== Protein abundance in wild-type Abelson-transformed mouse preB cells (1 to 342 of 3084) ==

These are lysates of wild-type mouse pre-B cells immortalised with the Abelson leukaemia virus, a lymphoid precursor line. The lysates served as the input material for immunoprecipitations comparing these cells with Pbk knockouts. PBK (also called TOPK) is a mitotic kinase that phosphorylates zinc-finger transcription factors such as Ikaros and CTCF, causing them to leave chromosomes during mitosis.

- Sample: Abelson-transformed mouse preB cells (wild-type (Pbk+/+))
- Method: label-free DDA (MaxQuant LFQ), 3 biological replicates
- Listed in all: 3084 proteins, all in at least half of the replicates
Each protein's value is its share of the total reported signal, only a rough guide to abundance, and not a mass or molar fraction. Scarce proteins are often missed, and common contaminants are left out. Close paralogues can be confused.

1. Actin, cytoplasmic 2 (Actg1) | 4.6%
2. Histone H4 (H4c1) | 3.9%
3. Histone H2B type 1-P (Hist1h2bp/H2bc12/H2bc4/…) | 3.8%
4. Heat shock protein HSP 90-beta (Hsp90ab1) | 2.2%
5. Elongation factor 1-alpha 1 (Eef1a1) | 2%
6. Histone H3.3 (H3-3a/H3c2/H3c1/…) | 1.9%
7. Exportin-2 (Cse1l) | 1.6%
8. Heat shock cognate 71 kDa protein (Hspa8) | 1.6%
9. Histone H2A type 1-P (Hist1h2ap/Hist1h2ao/Hist1h2an/…) | 1.1%
10. Tubulin alpha-1B chain (Tuba1b) | 1.1%
11. Nucleolin (Ncl) | 0.94%
12. Alpha-enolase (Eno1) | 0.92%
13. Elongation factor 2 (Eef2) | 0.9%
14. Peptidyl-prolyl cis-trans isomerase A (Ppia) | 0.87%
15. Pyruvate kinase PKM (Pkm) | 0.78%
16. Heterogeneous nuclear ribonucleoproteins A2/B1 (Hnrnpa2b1) | 0.71%
17. Histone H1.2 (H1-2) | 0.68%
18. High mobility group protein B1 (Hmgb1) | 0.65%
19. Tubulin beta-4B chain (Tubb4b/Tubb4a) | 0.59%
20. Ubiquitin-ribosomal protein eS31 fusion protein (Rps27a/Uba52/Ubb/…) | 0.59%
21. L-lactate dehydrogenase A chain (Ldha) | 0.56%
22. Glyceraldehyde-3-phosphate dehydrogenase (Gapdh) | 0.53%
23. Eukaryotic initiation factor 4A-I (Eif4a1) | 0.46%
24. ATP synthase F(1) complex catalytic subunit beta, mitochondrial (Atp5f1b) | 0.45%
25. Heterogeneous nuclear ribonucleoprotein U (Hnrnpu) | 0.44%
26. Cofilin-1 (Cfl1) | 0.44%
27. Transitional endoplasmic reticulum ATPase (Vcp) | 0.43%
28. Heat shock protein HSP 90-alpha (Hsp90aa1) | 0.42%
29. ATP synthase F(1) complex subunit alpha, mitochondrial (Atp5f1a) | 0.42%
30. Small ribosomal subunit protein uS3 (Rps3) | 0.42%
31. Transketolase (Tkt) | 0.41%
32. 60 kDa heat shock protein, mitochondrial (Hspd1) | 0.4%
33. 14-3-3 protein epsilon (Ywhae) | 0.39%
34. Profilin-1 (Pfn1) | 0.39%
35. Fructose-bisphosphate aldolase A (Aldoa) | 0.38%
36. Heterogeneous nuclear ribonucleoprotein A3 (Hnrnpa3) | 0.38%
37. High mobility group protein B2 (Hmgb2) | 0.38%
38. Myosin-9 (Myh9) | 0.37%
39. Heterogeneous nuclear ribonucleoprotein A1 (Hnrnpa1) | 0.36%
40. Purine nucleoside phosphorylase (Pnp) | 0.35%
41. Endoplasmic reticulum chaperone BiP (Hspa5) | 0.34%
42. Phosphoglycerate kinase 1 (Pgk1) | 0.34%
43. Plastin-2 (Lcp1) | 0.33%
44. Small ribosomal subunit protein eS4 (Rps4x) | 0.33%
45. Probable ATP-dependent RNA helicase DDX5 (Ddx5) | 0.33%
46. Tubulin beta-5 chain (Tubb5) | 0.32%
47. Histone H1.5 (H1-5) | 0.32%
48. Nucleoside diphosphate kinase B (Nme2) | 0.31%
49. Nucleophosmin (Npm1) | 0.31%
50. Moesin (Msn) | 0.3%
51. Clathrin heavy chain 1 (Cltc) | 0.29%
52. 14-3-3 protein zeta/delta (Ywhaz) | 0.29%
53. Large ribosomal subunit protein uL4 (Rpl4) | 0.28%
54. Large ribosomal subunit protein uL30 (Rpl7) | 0.28%
55. Lamin-B1 (Lmnb1) | 0.27%
56. Heterogeneous nuclear ribonucleoprotein K (Hnrnpk) | 0.27%
57. T-complex protein 1 subunit theta (Cct8) | 0.26%
58. Endoplasmin (Hsp90b1) | 0.26%
59. Coronin-1A (Coro1a) | 0.26%
60. Proliferating cell nuclear antigen (Pcna) | 0.26%
61. Large ribosomal subunit protein uL3 (Rpl3) | 0.25%
62. Eukaryotic translation initiation factor 5A-1 (Eif5a) | 0.25%
63. Y-box-binding protein 1 (Ybx1) | 0.25%
64. Large ribosomal subunit protein eL6 (Rpl6) | 0.25%
65. Large ribosomal subunit protein P2 (Rplp2) | 0.24%
66. Peroxiredoxin-1 (Prdx1) | 0.24%
67. Small ribosomal subunit protein uS2 (Rpsa) | 0.23%
68. GTP-binding nuclear protein Ran (Ran/Rasl2-9) | 0.23%
69. T-complex protein 1 subunit gamma (Cct3) | 0.22%
70. Elongation factor 1-gamma (Eef1g) | 0.22%
71. Stress-70 protein, mitochondrial (Hspa9) | 0.22%
72. Small ribosomal subunit protein eS8 (Rps8) | 0.22%
73. Small ribosomal subunit protein eS1 (Rps3a) | 0.22%
74. Large ribosomal subunit protein uL10 (Rplp0) | 0.22%
75. Large ribosomal subunit protein eL8 (Rpl7a) | 0.21%
76. SERPINE1 mRNA-binding protein 1 (Serbp1) | 0.21%
77. T-complex protein 1 subunit beta (Cct2) | 0.21%
78. Small ribosomal subunit protein RACK1 (Rack1) | 0.21%
79. Large ribosomal subunit protein uL22 (Rpl17) | 0.21%
80. Large ribosomal subunit protein uL18 (Rpl5) | 0.21%
81. Vimentin (Vim) | 0.21%
82. Heterogeneous nuclear ribonucleoprotein Q (Syncrip) | 0.21%
83. Small ribosomal subunit protein uS4 (Rps9) | 0.2%
84. T-complex protein 1 subunit epsilon (Cct5) | 0.2%
85. T-complex protein 1 subunit zeta (Cct6a) | 0.2%
86. Protein SET (Set) | 0.2%
87. Small ribosomal subunit protein uS13 (Rps18) | 0.19%
88. Proliferation-associated protein 2G4 (Pa2g4) | 0.19%
89. Protein disulfide-isomerase A3 (Pdia3) | 0.19%
90. Protein RCC2 (Rcc2) | 0.19%
91. ADP/ATP translocase 2 (Slc25a5) | 0.19%
92. Splicing factor, proline- and glutamine-rich (Sfpq) | 0.19%
93. Large ribosomal subunit protein uL11 (Rpl12) | 0.19%
94. Large ribosomal subunit protein uL23 (Rpl23a) | 0.18%
95. Calreticulin (Calr) | 0.18%
96. Heterogeneous nuclear ribonucleoprotein H (Hnrnph1) | 0.18%
97. Small ribosomal subunit protein eS6 (Rps6) | 0.18%
98. T-complex protein 1 subunit alpha (Tcp1) | 0.18%
99. Large ribosomal subunit protein eL18 (Rpl18) | 0.18%
100. Stress-induced-phosphoprotein 1 (Stip1) | 0.18%
101. Large ribosomal subunit protein eL27 (Rpl27) | 0.17%
102. Small ribosomal subunit protein uS5 (Rps2) | 0.17%
103. Adenosylhomocysteinase (Ahcy) | 0.17%
104. Fatty acid synthase (Fasn) | 0.17%
105. Myb-binding protein 1A (Mybbp1a) | 0.17%
106. Phosphoglycerate mutase 1 (Pgam1) | 0.17%
107. T-complex protein 1 subunit delta (Cct4) | 0.17%
108. Heterogeneous nuclear ribonucleoprotein M (Hnrnpm) | 0.17%
109. Small ribosomal subunit protein uS11 (Rps14) | 0.17%
110. Polyadenylate-binding protein 1 (Pabpc1) | 0.17%
111. Transcription intermediary factor 1-beta (Trim28) | 0.16%
112. Small ribosomal subunit protein eS7 (Rps7) | 0.16%
113. Poly(rC)-binding protein 1 (Pcbp1) | 0.16%
114. Valine--tRNA ligase (Vars1) | 0.16%
115. Proliferation marker protein Ki-67 (Mki67) | 0.16%
116. Nucleolar RNA helicase 2 (Ddx21) | 0.16%
117. Eukaryotic translation initiation factor 3 subunit A (Eif3a) | 0.16%
118. DNA topoisomerase 2-alpha (Top2a) | 0.15%
119. Rho GDP-dissociation inhibitor 2 (Arhgdib) | 0.15%
120. Large ribosomal subunit protein uL1 (Rpl10a) | 0.15%
121. Large ribosomal subunit protein uL16 (Rpl10/Rpl10l) | 0.15%
122. Histone H1.4 (H1-4) | 0.15%
123. Rab GDP dissociation inhibitor beta (Gdi2) | 0.15%
124. Ubiquitin-like modifier-activating enzyme 1 (Uba1) | 0.15%
125. Histone H1.1 (H1-1) | 0.15%
126. D-3-phosphoglycerate dehydrogenase (Phgdh) | 0.15%
127. Bifunctional purine biosynthesis protein ATIC (Atic) | 0.15%
128. Spliceosome RNA helicase Ddx39b (Ddx39b) | 0.14%
129. Heat shock 70 kDa protein 4 (Hspa4) | 0.14%
130. ATP-dependent RNA helicase A (Dhx9) | 0.14%
131. Heterogeneous nuclear ribonucleoprotein L (Hnrnpl) | 0.14%
132. Small ribosomal subunit protein uS17 (Rps11) | 0.14%
133. Serine hydroxymethyltransferase, mitochondrial (Shmt2) | 0.14%
134. Large ribosomal subunit protein eL15 (Rpl15) | 0.14%
135. Calnexin (Canx) | 0.14%
136. T-complex protein 1 subunit eta (Cct7) | 0.14%
137. Large ribosomal subunit protein uL2 (Rpl8) | 0.14%
138. Triosephosphate isomerase (Tpi1) | 0.14%
139. Heterogeneous nuclear ribonucleoproteins C1/C2 (Hnrnpc) | 0.13%
140. Large ribosomal subunit protein eL13 (Rpl13) | 0.13%
141. Small ribosomal subunit protein uS9 (Rps16) | 0.13%
142. Heterogeneous nuclear ribonucleoprotein A/B (Hnrnpab) | 0.13%
143. Transgelin-2 (Tagln2) | 0.13%
144. Nucleoside diphosphate kinase A (Nme1) | 0.13%
145. Calmodulin-3 (Calm3/Calm2/Calm1) | 0.13%
146. Small ribosomal subunit protein uS8 (Rps15a) | 0.13%
147. Rho GDP-dissociation inhibitor 1 (Arhgdia) | 0.13%
148. Tropomyosin 3, related sequence 7 (Tpm3-rs7) | 0.13%
149. Core histone macro-H2A.1 (Macroh2a1) | 0.12%
150. Heterogeneous nuclear ribonucleoprotein F (Hnrnpf) | 0.12%
151. Heterogeneous nuclear ribonucleoprotein D0 (Hnrnpd) | 0.12%
152. DNA replication licensing factor MCM6 (Mcm6) | 0.12%
153. Adenylyl cyclase-associated protein 1 (Cap1) | 0.12%
154. Ezrin (Ezr) | 0.12%
155. DNA replication licensing factor MCM5 (Mcm5) | 0.12%
156. Lupus La protein homolog (Ssb) | 0.12%
157. DNA (cytosine-5)-methyltransferase 1 (Dnmt1) | 0.12%
158. Translationally-controlled tumor protein (Tpt1) | 0.12%
159. Peptidyl-prolyl cis-trans isomerase FKBP4 (Fkbp4) | 0.12%
160. Talin-1 (Tln1) | 0.12%
161. Pre-mRNA-processing-splicing factor 8 (Prpf8) | 0.11%
162. Prothymosin alpha (Ptma) | 0.11%
163. Malate dehydrogenase, mitochondrial (Mdh2) | 0.11%
164. Serine/arginine-rich splicing factor 3 (Srsf3) | 0.11%
165. Small ribosomal subunit protein uS10 (Rps20) | 0.11%
166. Non-POU domain-containing octamer-binding protein (Nono) | 0.11%
167. Eukaryotic translation initiation factor 2 subunit 3, X-linked (Eif2s3x/Eif2s3y) | 0.11%
168. Alpha-actinin-4 (Actn4) | 0.11%
169. Bifunctional glutamate/proline--tRNA ligase (Eprs1) | 0.11%
170. Large ribosomal subunit protein uL14 (Rpl23) | 0.11%
171. Phosphatidylethanolamine-binding protein 1 (Pebp1) | 0.11%
172. U5 small nuclear ribonucleoprotein 200 kDa helicase (Snrnp200) | 0.1%
173. Large ribosomal subunit protein uL15 (Rpl27a) | 0.1%
174. DNA replication licensing factor MCM3 (Mcm3) | 0.1%
175. Chromobox protein homolog 3 (Cbx3) | 0.1%
176. Small ribosomal subunit protein eS17 (Rps17) | 0.1%
177. Aconitate hydratase, mitochondrial (Aco2) | 0.1%
178. Catalase (Cat) | 0.099%
179. DNA replication licensing factor MCM2 (Mcm2) | 0.099%
180. Nucleosome assembly protein 1-like 1 (Nap1l1) | 0.099%
181. Elongation factor 1-delta (Eef1d) | 0.098%
182. Large ribosomal subunit protein uL5 (Rpl11) | 0.098%
183. Large ribosomal subunit protein uL24 (Rpl26) | 0.097%
184. Elongation factor 1-beta (Eef1b) | 0.096%
185. Small ribosomal subunit protein eS25 (Rps25) | 0.096%
186. ATP-dependent RNA helicase DDX3X (Ddx3x/D1Pas1) | 0.095%
187. ATP-citrate synthase (Acly) | 0.095%
188. Nascent polypeptide-associated complex subunit alpha, muscle-specific form (Naca) | 0.095%
189. Inosine-5'-monophosphate dehydrogenase 2 (Impdh2) | 0.095%
190. Lamina-associated polypeptide 2, isoforms alpha/zeta (Tmpo) | 0.094%
191. Large ribosomal subunit protein eL32 (Rpl32) | 0.094%
192. Splicing factor 3B subunit 1 (Sf3b1) | 0.093%
193. 1-phosphatidylinositol 4,5-bisphosphate phosphodiesterase gamma-2 (Plcg2) | 0.093%
194. Protein disulfide-isomerase A4 (Pdia4) | 0.092%
195. DNA replication licensing factor MCM7 (Mcm7) | 0.091%
196. Large ribosomal subunit protein eL19 (Rpl19) | 0.091%
197. Large ribosomal subunit protein eL20 (Rpl18a) | 0.091%
198. Histone-binding protein RBBP7 (Rbbp7) | 0.091%
199. Eukaryotic translation initiation factor 3 subunit B (Eif3b) | 0.091%
200. RuvB-like 2 (Ruvbl2) | 0.091%
201. RNA-binding protein 3 (Rbm3) | 0.09%
202. Small ribosomal subunit protein uS12 (Rps23) | 0.089%
203. Serine/arginine-rich splicing factor 1 (Srsf1) | 0.089%
204. Leukotriene A-4 hydrolase (Lta4h) | 0.088%
205. Cyclin-dependent kinase 6 (Cdk6) | 0.087%
206. Nuclear migration protein nudC (Nudc) | 0.087%
207. C-1-tetrahydrofolate synthase, cytoplasmic (Mthfd1) | 0.087%
208. Tyrosine-protein phosphatase non-receptor type 6 (Ptpn6) | 0.086%
209. Importin subunit beta-1 (Kpnb1) | 0.085%
210. Dihydropyrimidinase-related protein 2 (Dpysl2) | 0.085%
211. Acidic leucine-rich nuclear phosphoprotein 32 family member A (Anp32a) | 0.085%
212. Eukaryotic translation initiation factor 2 subunit 1 (Eif2s1) | 0.084%
213. Protein disulfide-isomerase (P4hb) | 0.083%
214. Heterogeneous nuclear ribonucleoprotein A0 (Hnrnpa0) | 0.082%
215. Staphylococcal nuclease domain-containing protein 1 (Snd1) | 0.082%
216. Bifunctional phosphoribosylaminoimidazole carboxylase/phosphoribosylaminoimidazole succinocarboxamide synthetase (Paics) | 0.081%
217. Actin-related protein 3 (Actr3) | 0.081%
218. Ribonucleoside-diphosphate reductase large subunit (Rrm1) | 0.081%
219. Tyrosine-protein kinase ABL1 (Abl1) | 0.081%
220. Large ribosomal subunit protein uL6 (Rpl9) | 0.08%
221. Prohibitin-2 (Phb2) | 0.08%
222. 6-phosphogluconate dehydrogenase, decarboxylating (Pgd) | 0.08%
223. Monofunctional C1-tetrahydrofolate synthase, mitochondrial (Mthfd1l) | 0.08%
224. Ras GTPase-activating-like protein IQGAP1 (Iqgap1) | 0.079%
225. Eukaryotic translation initiation factor 3 subunit C (Eif3c) | 0.079%
226. Small ribosomal subunit protein uS7 (Rps5) | 0.079%
227. Phospholipid-transporting ATPase VB (Atp10b) | 0.079%
228. Cyclin-dependent kinase 1 (Cdk1) | 0.079%
229. Proteasome activator complex subunit 1 (Psme1) | 0.079%
230. RuvB-like 1 (Ruvbl1) | 0.078%
231. Isoleucine--tRNA ligase, cytoplasmic (Iars1) | 0.078%
232. Protein arginine N-methyltransferase 1 (Prmt1) | 0.078%
233. Importin subunit alpha-1 (Kpna2) | 0.078%
234. Large ribosomal subunit protein eL14 (Rpl14) | 0.077%
235. Cytoplasmic dynein 1 heavy chain 1 (Dync1h1) | 0.077%
236. Trifunctional purine biosynthetic protein adenosine-3 (Gart) | 0.077%
237. Eukaryotic translation initiation factor 3 subunit L (Eif3l) | 0.076%
238. Tripeptidyl-peptidase 2 (Tpp2) | 0.076%
239. Non-selective voltage-gated ion channel VDAC1 (Vdac1) | 0.076%
240. RNA-binding protein FUS (Fus) | 0.076%
241. Prolyl endopeptidase (Prep) | 0.075%
242. Ras GTPase-activating protein-binding protein 1 (G3bp1) | 0.075%
243. Aspartate--tRNA ligase, cytoplasmic (Dars1) | 0.075%
244. Chloride intracellular channel protein 1 (Clic1) | 0.074%
245. Small ribosomal subunit protein eS19 (Rps19) | 0.074%
246. Large ribosomal subunit protein eL30 (Rpl30) | 0.073%
247. Large ribosomal subunit protein eL31 (Rpl31) | 0.073%
248. 26S proteasome non-ATPase regulatory subunit 2 (Psmd2) | 0.073%
249. Splicing factor 3A subunit 1 (Sf3a1) | 0.073%
250. Small ribosomal subunit protein eS28 (Rps28) | 0.073%
251. Serine/threonine-protein phosphatase 2A 65 kDa regulatory subunit A alpha isoform (Ppp2r1a) | 0.073%
252. Large ribosomal subunit protein uL13 (Rpl13a) | 0.072%
253. THO complex subunit 4 (Alyref) | 0.072%
254. 14-3-3 protein theta (Ywhaq) | 0.072%
255. Splicing factor 3B subunit 3 (Sf3b3) | 0.072%
256. Peroxiredoxin-6 (Prdx6) | 0.071%
257. Phosphoserine aminotransferase (Psat1) | 0.071%
258. 26S proteasome regulatory subunit 6A (Psmc3) | 0.071%
259. Delta(14)-sterol reductase LBR (Lbr) | 0.07%
260. Peroxiredoxin-2 (Prdx2) | 0.07%
261. Deoxyuridine 5'-triphosphate nucleotidohydrolase (Dut) | 0.07%
262. Small ribosomal subunit protein eS21 (Rps21) | 0.07%
263. Glucose-6-phosphate isomerase (Gpi) | 0.07%
264. 14-3-3 protein beta/alpha (Ywhab) | 0.07%
265. Eukaryotic translation initiation factor 4 gamma 1 (Eif4g1) | 0.07%
266. Large ribosomal subunit protein eL22 (Rpl22) | 0.069%
267. DNA replication licensing factor MCM4 (Mcm4) | 0.069%
268. Far upstream element-binding protein 2 (Khsrp) | 0.069%
269. Lysine--tRNA ligase (Kars1) | 0.068%
270. Protein disulfide-isomerase A6 (Pdia6) | 0.068%
271. Galectin-1 (Lgals1) | 0.068%
272. Parkinson disease protein 7 homolog (Park7) | 0.068%
273. Proteasome subunit alpha type-7 (Psma7) | 0.068%
274. Prohibitin 1 (Phb1) | 0.068%
275. Actin-related protein 2/3 complex subunit 2 (Arpc2) | 0.068%
276. Large ribosomal subunit protein eL33 (Rpl35a) | 0.067%
277. Multifunctional protein CAD (Cad) | 0.067%
278. Leucine--tRNA ligase, cytoplasmic (Lars1) | 0.067%
279. Adenylate kinase 2, mitochondrial (Ak2) | 0.067%
280. Importin-5 (Ipo5) | 0.067%
281. Transferrin receptor protein 1 (Tfrc) | 0.066%
282. Stathmin (Stmn1) | 0.066%
283. Far upstream element-binding protein 1 (Fubp1) | 0.065%
284. RNA binding motif protein, X-linked-like-1 (Rbmxl1/Rbmx) | 0.065%
285. Small ribosomal subunit protein uS19 (Rps15) | 0.065%
286. TAR DNA-binding protein 43 (Tardbp) | 0.065%
287. 26S proteasome non-ATPase regulatory subunit 1 (Psmd1) | 0.065%
288. Aspartate aminotransferase, mitochondrial (Got2) | 0.065%
289. 26S proteasome non-ATPase regulatory subunit 3 (Psmd3) | 0.065%
290. 116 kDa U5 small nuclear ribonucleoprotein component (Eftud2) | 0.064%
291. Small ribosomal subunit protein eS12 (Rps12) | 0.063%
292. DNA topoisomerase 1 (Top1) | 0.062%
293. Serine/threonine-protein phosphatase PP1-alpha catalytic subunit (Ppp1ca) | 0.062%
294. Calcyclin-binding protein (Cacybp) | 0.062%
295. Galectin-9 (Lgals9) | 0.062%
296. Sorting nexin-2 (Snx2) | 0.062%
297. Eukaryotic translation initiation factor 3 subunit I (Eif3i) | 0.061%
298. Polypyrimidine tract-binding protein 1 (Ptbp1) | 0.061%
299. Probable ATP-dependent RNA helicase DDX6 (Ddx6) | 0.061%
300. Splicing factor 3B subunit 2 (Sf3b2) | 0.061%
301. Hsc70-interacting protein (St13) | 0.061%
302. Eukaryotic translation initiation factor 3 subunit E (Eif3e) | 0.06%
303. KH domain-containing, RNA-binding, signal transduction-associated protein 1 (Khdrbs1) | 0.06%
304. Asparagine synthetase [glutamine-hydrolyzing] (Asns) | 0.059%
305. Small ribosomal subunit protein eS27-like (Rps27l) | 0.059%
306. Large ribosomal subunit protein eL21 (Rpl21) | 0.059%
307. Peptidyl-prolyl cis-trans isomerase D (Ppid) | 0.058%
308. Solute carrier family 25 member 3 (Slc25a3) | 0.058%
309. Threonine--tRNA ligase 1, cytoplasmic (Tars1) | 0.057%
310. Arginine--tRNA ligase, cytoplasmic (Rars1) | 0.057%
311. ATP synthase peripheral stalk subunit d, mitochondrial (Atp5pd) | 0.057%
312. 26S proteasome regulatory subunit 8 (Psmc5) | 0.057%
313. Small ribosomal subunit protein eS26 (Rps26) | 0.057%
314. ATP-dependent RNA helicase DDX1 (Ddx1) | 0.056%
315. ATP-dependent RNA helicase DHX15 (Dhx15) | 0.056%
316. Thioredoxin (Txn) | 0.056%
317. 26S proteasome regulatory subunit 7 (Psmc2) | 0.056%
318. DNA ligase 1 (Lig1) | 0.056%
319. Poly [ADP-ribose] polymerase 1 (Parp1) | 0.056%
320. Eukaryotic translation initiation factor 2 subunit 2 (Eif2s2) | 0.055%
321. Serine/arginine-rich splicing factor 2 (Srsf2) | 0.055%
322. 26S proteasome regulatory subunit 6B (Psmc4) | 0.055%
323. 26S proteasome regulatory subunit 10B (Psmc6) | 0.055%
324. SWI/SNF-related matrix-associated actin-dependent regulator of chromatin subfamily A member 5 (Smarca5) | 0.055%
325. Dolichyl-diphosphooligosaccharide--protein glycosyltransferase subunit 2 (Rpn2) | 0.055%
326. Glycine--tRNA ligase (Gars1) | 0.054%
327. Nuclear autoantigenic sperm protein (Nasp) | 0.054%
328. Nucleolar protein 56 (Nop56) | 0.054%
329. Proteasome subunit alpha type-5 (Psma5) | 0.054%
330. Structural maintenance of chromosomes protein 4 (Smc4) | 0.054%
331. Caprin-1 (Caprin1) | 0.054%
332. SWI/SNF complex subunit SMARCC1 (Smarcc1) | 0.054%
333. rRNA 2'-O-methyltransferase fibrillarin (Fbl) | 0.053%
334. Non-selective voltage-gated ion channel VDAC2 (Vdac2) | 0.053%
335. E3 ubiquitin-protein ligase UHRF1 (Uhrf1) | 0.053%
336. Fermitin family homolog 3 (Fermt3) | 0.053%
337. Large ribosomal subunit protein eL28 (Rpl28) | 0.053%
338. S-adenosylmethionine synthase isoform type-2 (Mat2a) | 0.052%
339. 14-3-3 protein eta (Ywhah) | 0.052%
340. Large ribosomal subunit protein uL29 (Rpl35) | 0.052%
341. 26S proteasome non-ATPase regulatory subunit 11 (Psmd11) | 0.052%
342. Eukaryotic initiation factor 4A-III (Eif4a3) | 0.052%

Core histones, HMGB1 and HMGB2 rank near the top alongside actin, tubulins, chaperones and glycolytic enzymes, which fits a rapidly dividing cell. The leukocyte actin-bundling protein plastin-2 (Lcp1) and purine nucleoside phosphorylase, which is highly expressed in lymphocytes, are also among the most abundant proteins and fit a lymphoid identity. Values are each protein's share of the summed intensity, not absolute amounts, and the three replicates are cultures of a single cell line.